Title: Ribonuclease 4 (Rnase4) in Mus musculus

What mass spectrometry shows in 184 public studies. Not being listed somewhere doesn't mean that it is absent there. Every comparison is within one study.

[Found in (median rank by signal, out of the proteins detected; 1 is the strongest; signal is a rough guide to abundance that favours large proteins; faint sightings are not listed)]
* nucleus pulposus: no. 82 of 4300 (1 study)
* urine: no. 230 of 1300 (2 studies, 59 to 400)
* bronchoalveolar lavage fluid: no. 180 of 690 (4 studies, 43 to 410)
* cerebrospinal fluid: no. 320 of 1800 (5 studies, 170 to 650)
* pancreatic islets: no. 660 of 5700 (6 studies, 500 to 3300)
* superior mesenteric artery: no. 470 of 2400 (1 study)
* synovial fluid: no. 480 of 2000 (1 study)
* cochlea: no. 450 of 1500 (1 study)
* thoracic aorta: no. 1100 of 7900 (1 study)
* blood plasma: no. 370 of 830 (7 studies, 250 to 760)
* MIN6 cells: no. 1200 of 8300 (1 study)
* blood myeloid cells: no. 1000 of 6000 (1 study)
* blood plasma (Mus musculus with Candida albicans): no. 310 of 450 (1 study)
* blood serum: no. 450 of 950 (2 studies, 320 to 580)
* cultured microglia: no. 1400 of 7000 (1 study)
* Paneth cells (Mus musculus with Salmonella enterica): no. 1200 of 4600 (1 study)
* aortic root: no. 930 of 2400 (1 study)
* skin: no. 1400 of 5400 (2 studies, 1000 to 1800)
* glomerulus: no. 1700 of 7400 (2 studies, 1100 to 2300)
* pancreatic ductal adenocarcinoma xenograft (Homo sapiens with Mus musculus): no. 1100 of 2800 (1 study)
* Paneth cells: no. 1400 of 4600 (1 study)
* subcutaneous adipose tissue: no. 2200 of 8700 (1 study)
* tendon: no. 1200 of 2300 (1 study)
* prostate: no. 1400 of 3100 (2 studies, 940 to 1900)
* visceral adipose tissue: no. 2500 of 8700 (1 study)
* aorta: no. 1800 of 4400 (3 studies, 410 to 2000)
* pancreatic beta cells: no. 1400 of 2700 (2 studies, 540 to 2300)
* skeletal muscle: no. 2400 of 6500 (3 studies, 2000 to 4100)
* forepaw: no. 1800 of 3500 (1 study)
* stomach: no. 2700 of 7700 (3 studies, 2700 to 3700)
* lung: no. 2600 of 6500 (10 studies, middle half 2100 to 3700)
* microglia: no. 2800 of 7000 (3 studies, 2700 to 3500)
* right atrium: no. 2500 of 5500 (2 studies, 2300 to 2700)
* left atrium: no. 2500 of 5300 (2 studies, 2200 to 2700)
* skin fibroblasts: no. 2500 of 5400 (1 study)
* epididymal white adipose tissue: no. 2300 of 4400 (3 studies, 1100 to 2600)
* subcutaneous white adipose tissue: no. 2700 of 6100 (3 studies, 2400 to 4100)
* heart: no. 2400 of 4700 (6 studies, 1200 to 4300)
* large intestine: no. 3100 of 7300 (1 study)
* heart left ventricle: no. 2400 of 4200 (1 study)
* liver: no. 2700 of 5200 (42 studies, middle half 2100 to 3300)
* gonadal adipose tissue: no. 3000 of 6400 (1 study)
* lung fibroblasts: no. 3200 of 7100 (1 study)
* intestinal crypts: no. 2400 of 4100 (1 study)
* jejunum: no. 3500 of 7600 (2 studies, 1800 to 5100)
* kidney: no. 3300 of 6700 (7 studies, 1500 to 4500)
* cerebral cortex: no. 3400 of 7000 (3 studies, 2900 to 3900)
* right ventricle: no. 2900 of 5100 (1 study)
* soleus muscle: no. 2800 of 4700 (2 studies, 2400 to 3200)
* pancreas: no. 3500 of 7400 (2 studies, 2800 to 4300)
* intestine: no. 3600 of 7600 (3 studies, 1700 to 4400)
* brown adipose tissue: no. 3500 of 7000 (2 studies)
* paw skin: no. 3500 of 6900 (2 studies, 3200 to 3800)
* colon: no. 2600 of 3900 (5 studies, 1800 to 4100)
* left ventricle: no. 3000 of 4900 (1 study)
* diaphragm: no. 3500 of 6100 (1 study)
* small intestine: no. 3800 of 6900 (1 study)
* sciatic nerve: no. 3800 of 6700 (4 studies, 2200 to 4900)
* intestinal epithelial cells: no. 4000 of 7300 (1 study)
* hippocampus: no. 3900 of 6900 (2 studies, 3300 to 4400)
* pancreatic epithelial cells: no. 3500 of 5400 (1 study)
* BV-2 cells: no. 4400 of 8100 (1 study)
* J774A.1 cells: no. 4000 of 5900 (1 study)
* proximal colon: no. 4000 of 5900 (1 study)
* distal colon: no. 4200 of 6000 (1 study)
* ovary: no. 4900 of 7900 (1 study)
* posterior presomitic mesoderm: no. 5000 of 7800 (1 study)
* anterior presomitic mesoderm: no. 5100 of 7800 (1 study)
* spleen: no. 5400 of 8300 (3 studies, 3600 to 5800)
* somites: no. 5300 of 7800 (1 study)
* embryonic fibroblasts: no. 6200 of 8800 (1 study)

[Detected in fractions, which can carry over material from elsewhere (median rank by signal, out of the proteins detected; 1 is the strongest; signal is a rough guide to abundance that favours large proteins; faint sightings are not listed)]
* pancreatic cancer cell lines, culture medium: no. 38 of 650 (1 study)
* blood serum, extracellular vesicles (Mus musculus with Leishmania infantum): no. 27 of 280 (1 study)
* dermal fibroblasts, culture medium: no. 68 of 1100 (2 studies, 41 to 96)
* 8661 pancreatic cancer cells, culture medium: no. 130 of 2600 (1 study)
* 9091 pancreatic cancer cells, culture medium: no. 180 of 2700 (1 study)
* fibroblasts, culture medium: no. 150 of 1900 (2 studies, 100 to 200)
* prostate organoids, culture medium: no. 76 of 310 (1 study)
* reprogrammed hepatocytes, culture medium: no. 180 of 1700 (1 study)
* pancreatic cancer cells, culture medium: no. 230 of 2800 (1 study)
* blood serum, VLDL: no. 140 of 960 (1 study)
* keratinocytes, culture medium: no. 95 of 330 (1 study)
* blood serum, depleted of abundant proteins: no. 220 of 1700 (2 studies, 210 to 220)
* primary hepatocytes, culture medium: no. 530 of 2900 (1 study)
* embryonic fibroblasts, culture medium: no. 490 of 2300 (2 studies, 300 to 670)
* gonadal white adipocytes, culture medium: no. 1500 of 6900 (1 study)
* kidney, nuclear extract: no. 1600 of 7200 (1 study)

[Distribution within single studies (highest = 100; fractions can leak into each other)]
* cultured microglia 100, microglia 22, BV-2 cells 8
* subcutaneous white adipose tissue 100, lung 90, gonadal adipose tissue 78, large intestine 73, down to spleen 41
* sciatic nerve 100, paw skin 98, dorsal root ganglion 32

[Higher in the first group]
* conditioned medium of lethally irradiated mouse 3T3-J2 fibroblast feeder cells; low-quality vs standard-quality feeder layer, medium at 6 h: 3.2x (n=3)
* conditioned medium of lethally irradiated mouse 3T3-J2 fibroblast feeder cells; low-quality vs standard-quality feeder layer, medium at 16 h: 2.1x (n=3)
* secreted proteins in concentrated culture supernatant of mouse 9091 pancreatic cancer cells; trametinib plus nintedanib (3 days) vs untreated: 1.6x (n=3)
* secreted proteins in concentrated culture supernatant of mouse 9091 pancreatic cancer cells; trametinib plus nintedanib (7 days) vs untreated: 1.9x (n=3)
* whole aorta of Srf-floxed mice treated with tamoxifen; smooth muscle Srf knockout vs Cre-negative control: 1.5x (n=6)
* whole aorta of Srf-floxed mice treated with tamoxifen; angiotensin II infusion vs no angiotensin II, in control mice: 1.7x (n=6)
* blood plasma of TCRα-deficient mice; Candida albicans infection vs naive, in TCRα-deficient mice: 1.9x (n=6)
* blood plasma of 8-week-old TCRα-knockout mice; yeast infection (72 h) vs naive, in TCRα-knockout mice: 1.9x (n=6)
* blood plasma of haptoglobin-knockout mice; 5 days after Trypanosoma brucei brucei infection vs before infection, in haptoglobin-knockout mice: 5.5x (n=4)
* blood serum of adult male C57BL/6JCrl mice; adenine-induced chronic kidney disease vs control diet, both vehicle-treated: 2.3x (n=5)
* serum of mice; H. pylori gavage (4 weeks) vs water gavage: 2.4x (n=6)
* tibial bone marrow of adult male C57BL/6JCrl mice; adenine-induced chronic kidney disease vs control diet, both vehicle-treated: 2.2x (n=5)
* cochleae of male BALB/c mice vs cochleae of adult male BALB/c mice; neonatal vs normal-hearing adult: 4.8x (n=3)
* corpus callosum of mice; lysolecithin lesion at 7 dpi vs no injection: quantified only in 7 dpi (n=4)
* distal colon of mice; treated vs untreated: 2.6x (n=8)
* cultured dorsal root ganglion explants of adult wild-type mice; oxaliplatin (25 uM, 48 h) vs vehicle: 2x (n=4)
* mouse embryonic fibroblasts and early iPSC colonies during reprogramming with Yamanaka factors; CYLD-deficient vs wild-type, day 3 of reprogramming: 2.4x (n=3)
* mouse Hepa1-6 hepatoma cells; 6-AN/Cys@ZIF-8 (24 h) vs untreated: 1.9x (n=4)
* kidney of adult mice; unilateral ureteral obstruction vs sham operation: 1.9x (n=5)
* kidney of adult male C57Bl6 mice; 30% caloric restriction vs ad libitum feeding, both with vehicle: 1.7x (n=5)
* left ventricle of adult mice; high-fat diet, L-NAME and chronic hypoxia vs standard chow diet: 2.2x (n=5)
* left ventricle of adult mice; chronic hypoxia added to high-fat diet and L-NAME vs high-fat diet and L-NAME alone: 2.4x (n=5)
* liver of male C57BL/6 mice; CCl4 vs olive oil control: 1.5x (n=3)
* livers of adult female mice after 24 h fasting; hepatocyte Tsc1 knockout with RagA GTP vs wild type: 1.8x (n=4)
* liver of mice; advanced NASH (fibrotic) vs normal: 1.9x (n=8)
* cytoplasmic fraction of livers from 3-month-old C57BL/6 mice; hepatocyte-specific Atg7 knockout vs control: 2.3x
* cytoplasmic fraction of livers from 3-month-old C57BL/6 mice; hepatocyte Atg7 knockout with p62 S351A vs control: 2.2x
* cytoplasmic fraction of livers from 3-month-old C57BL/6 mice; hepatocyte Atg7 knockout with p62 T352A vs control: 2.3x
* liver of adult male CD2F1 mice; C26 tumour-bearing cachexia vs PBS control, both vehicle-treated: 2.3x (n=4)
* quiescent primary lung fibroblasts from mice, grown to confluence in culture; 32 °C vs 37 °C, both in 350 mOsm/l medium: 1.4x (n=2)
* pancreas of mice; cerulein-induced acute pancreatitis vs sham: 2.4x (n=6)
* pancreatic islets of female mice; beta-cell Vps41 knockout vs floxed control: 4.8x (n=3)
* right ventricle of mice; Pkp2 conditional knockout vs control: 1.3x (n=5)
* right ventricle of adult mice; high-fat diet, L-NAME and chronic hypoxia vs standard chow diet: 2.7x (n=4)
* right ventricle of adult mice; chronic hypoxia added to high-fat diet and L-NAME vs high-fat diet and L-NAME alone: 2x (n=5)
* spleen of C57BL/6J mice; 8 weeks vs 4 weeks of age: 1.6x (n=10)
* testis of six-week-old male C57 mice; NHWD870 (4 mg/kg, 3 weeks) vs untreated: 1.8x (n=3)
* 24 h urine collections from adult LRP2(fl/fl);apoE-Cre mice; proximal tubule megalin deletion vs Cre-negative control, before cardiac arrest and CPR: 25x (n=2)

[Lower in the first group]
* small extracellular vesicles from mouse brain endothelial cells; 1 µM angiotensin II vs control: 2.4x (n=3)
* cerebrospinal fluid of 3-month-old C57BL/6J mice; pexidartinib (PLX3397) microglia depletion vs untreated control: 2.4x (n=9)
* medium conditioned for 24 h by gonadal white adipose tissue adipocytes from high-fat-diet-fed mice; medium from Atg7 knockout adipocytes vs medium from wild type adipocytes, both on high-fat diet: 3.2x (n=4)
* primary hepatocytes isolated from mouse liver, cultured; Lrrc58 siRNA B vs scramble siRNA: 1.4x (n=5)
* hippocampus of 10-week-old male mice; CMTR1 conditional knockout (Emx1-Cre) vs wild type: 1.3x (n=4)
* inguinal white adipose tissue of adult male C57BL/6J mice; high-fat diet-induced obesity vs chow-fed control: 2x (n=5)
* intestinal epithelial cells isolated from the colon of mice; wild-type Citrobacter rodentium infection vs uninfected: 1.6x (n=2)
* liver of male C57BL/6 mice; NPLC0393 vs no NPLC0393, both with CCl4: 1.6x (n=3)
* ultrapure mitochondria isolated from liver of adult male C57BL/6N mice on a chow diet; IMT vs vehicle, both on a chow diet: 2.2x (n=3)
* macrophages differentiated in culture from mouse Hoxb8 progenitors with M-CSF; poly(I:C) (10 µg/ml, 24 h) vs untrained: 8.6x (n=4)
* serum-free conditioned medium of mouse RAW264.7 macrophage cells; DMXAA (4 h) vs DMSO: 1.7x (n=3)

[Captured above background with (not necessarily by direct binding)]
* lysosome immunoprecipitates from liver of adult mice; LysoTag (L+) lysosome IP vs control (L-) IP: 86x (n=3)
* anti-human alpha-1 antitrypsin immunoprecipitates from livers of male C57BL/6J mice; anti-Z-AAT immunoprecipitation in PiZ mice vs in wild-type mice: quantified only in AAT IP PiZ (n=4)
* chromatin immunoprecipitates from formaldehyde-crosslinked lung of C57BL/6N mice; CLOCK pull-down vs IgG control, ZT7: quantified only in CLOCK ZT7 (n=3)

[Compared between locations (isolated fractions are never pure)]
* Mus musculus nuclear extract; kidney vs liver, ZT4: 1.9x higher (n=3)